Title: Sdcbp2 Syntenin-2 in Mus musculus [Q99JZ0]

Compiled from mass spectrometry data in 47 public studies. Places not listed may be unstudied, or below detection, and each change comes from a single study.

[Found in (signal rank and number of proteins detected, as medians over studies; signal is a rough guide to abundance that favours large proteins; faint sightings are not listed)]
feces (microbial community with Mus musculus) — #410 of 750 (1 study)
T-cell blasts — #1700 of 4100 (1 study)
cecum — #1800 of 4200 (1 study)
MII oocytes — #2400 of 5200 (2 studies, 2200 to 2600)
intestine — #2600 of 6200 (2 studies, 1900 to 3300)
pancreatic cancer cells — #2800 of 7100 (1 study)
gastric epithelial cells — #2200 of 4400 (1 study)
intestinal crypts — #2200 of 4100 (1 study)
pancreatic cancer organoids — #2500 of 5100 (1 study)
late 1-cell embryo — #2600 of 5200 (2 studies, 2000 to 3200)
colon epithelium (Mus musculus with Citrobacter rodentium) — #2900 of 6300 (1 study)
intestinal epithelial cells — #3300 of 7300 (1 study)
late 2-cell embryo — #2800 of 5200 (2 studies, 2200 to 3500)
Th17 cells — #2700 of 4600 (2 studies, 1700 to 3700)
paw skin — #3400 of 6900 (2 studies, 3000 to 3800)
colon epithelial cells — #2800 of 4700 (5 studies, 1700 to 3100)
hepatoma cells — #3900 of 8600 (1 study)
proximal colon — #3500 of 5900 (1 study)
colon — #3900 of 7500 (5 studies, 2400 to 4800)
stomach — #4400 of 8000 (2 studies, 4300 to 4500)
distal colon — #4000 of 6000 (1 study)
spermatogonia — #5000 of 7300 (1 study)
large intestine — #5000 of 7300 (1 study)

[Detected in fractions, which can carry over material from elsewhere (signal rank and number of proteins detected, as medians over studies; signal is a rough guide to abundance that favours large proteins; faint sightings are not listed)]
brain endothelial cells, extracellular vesicles — #390 of 4900 (1 study)
dermal microvascular endothelial cells, extracellular vesicles — #870 of 3300 (1 study)

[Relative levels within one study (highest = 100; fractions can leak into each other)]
fractions of 4T1 cells: small extracellular vesicles 100, motile vesicles 5, large extracellular vesicles 2, blebbisomes 1, down to 2800 g pellet 1

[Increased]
interferon gamma vs untreated [cultured Kras-driven mouse cancer cells (PMXS vector control line)]: 1.3x (n=3)
FOXK1 overexpression vs empty vector, both activated with CD3/CD28 for 24 h [primary CD4+ T cells from mice transduced with a Foxk1 vector vs primary CD4+ T cells from mice transduced with an empty vector]: 1.8x (n=4)
FOXK1 overexpression vs empty vector, both activated with CD3/CD28 for 48 h [primary CD4+ T cells from mice transduced with a Foxk1 vector vs primary CD4+ T cells from mice transduced with an empty vector]: 3.4x (n=4)
Usp30 knockout vs wild type, IL-2 maintained [in vitro activated cytotoxic T lymphocytes from mouse, maintained in IL-2]: 1.6x (n=4)
Usp30 knockout vs wild type, both restimulated with anti-CD3 for 4.5 h [in vitro activated cytotoxic T lymphocytes from mouse, maintained in IL-2]: 1.8x (n=4)
Usp30 knockout vs wild type, both restimulated with anti-CD3 for 4.5 h plus cycloheximide [in vitro activated cytotoxic T lymphocytes from mouse, maintained in IL-2]: 1.8x (n=4)
Elp3 knockout vs control, both with 50 nM rapamycin [mouse EPP2 pancreatic cancer cells with doxycycline-induced Cas9]: 4.1x (n=5)
differentiated enterocyte-like state (Wnt inhibition with IWP-2) vs crypt-like state (Wnt stimulation with CHIR99021) [mini-gut organoids grown from mouse Lgr5+ intestinal stem cells in Matrigel]: 9.9x (n=3)
differentiated (Wnt inhibition, IWP-2) vs crypt-like (Wnt stimulation, CHIR99021) [mini-gut organoids grown in Matrigel from mouse Lgr5+ intestinal stem cells]: 9.8x (n=3)
postnatal day 5 vs day 2 [oocytes isolated from mouse ovaries]: 3.1x (n=6)
postnatal day 10 vs day 5 [oocytes isolated from mouse ovaries]: 1.7x (n=6)
postnatal day 15 vs day 10 [oocytes isolated from mouse ovaries]: 2.6x (n=6)
Navitoclax vs vehicle in cerulein-induced acute pancreatitis [pancreas of mice]: quantified only in AP + Navitoclax (n=6)
imiquimod with vehicle gel vs vehicle gel only [back skin of adult mice]: 2.5x (n=6)
early pachytene vs zygotene spermatocytes [sorted male germ cells from mouse testis]: 2.5x (n=3)

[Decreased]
CD3/CD28 activation for 24 h vs non-stimulated, empty vector [primary CD4+ T cells from mice transduced with an empty vector]: 2.7x (n=4)
CD3/CD28 activation for 48 h vs non-stimulated, empty vector [primary CD4+ T cells from mice transduced with an empty vector]: 1.9x (n=4)
treated vs untreated [distal colon of mice]: 1.8x (n=8)
CYLD-deficient vs wild-type, day 4 of reprogramming [mouse embryonic fibroblasts and early iPSC colonies during reprogramming with Yamanaka factors]: 3x (n=3)
day 3 vs day 0 of reprogramming, CYLD-deficient [mouse embryonic fibroblasts and early iPSC colonies during reprogramming with Yamanaka factors]: 2.7x (n=3)
postnatal day 21 vs day 15 [oocytes isolated from mouse ovaries]: 2x (n=6)

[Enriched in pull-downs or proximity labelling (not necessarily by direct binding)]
LysoTag lysosome IP vs mock IP, wild-type VPS35 [anti-HA pull-downs from immortalized mouse embryonic fibroblasts]: quantified only in WT lysosome IP (n=6)
LysoTag lysosome IP vs mock IP [anti-HA pull-downs from homozygous VPS35 D620N knock-in mouse embryonic fibroblasts]: 7.7x (n=6)

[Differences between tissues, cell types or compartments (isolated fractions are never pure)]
MoVes vs small EVs [extracellular vesicles from mouse 4T1 breast cancer cells]: 19x lower (n=3)
MoVes vs large EVs [extracellular vesicles from mouse 4T1 breast cancer cells]: 2.3x higher (n=3)
distal vs proximal colon epithelium [Mus musculus]: 2.4x lower (n=4)

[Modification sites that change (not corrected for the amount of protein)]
Y5 phosphotyrosine (Q99JZ0): Fgfr2 lacking exon 18 vs full-length Fgfr2 [mouse NMuMG mammary epithelial cells stably expressing the indicated construct]: quantified only in Fgfr2-dE18 (n=3)